== Bos taurus MGC166429, MGC166429 protein ==

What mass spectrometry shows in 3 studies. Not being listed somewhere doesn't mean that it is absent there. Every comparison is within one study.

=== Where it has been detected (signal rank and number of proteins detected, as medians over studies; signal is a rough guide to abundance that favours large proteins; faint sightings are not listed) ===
- skeletal muscle	#270 of 940 (1 study)
- longissimus thoracis muscle	#290 of 600 (1 study)
- myoblasts	#2800 of 4800 (1 study)

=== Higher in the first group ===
- conventional differentiation medium vs undifferentiated myoblasts in myoblast medium — primary bovine myoblast lines derived from skeletal muscle and expanded in culture — 1.4× (n=2)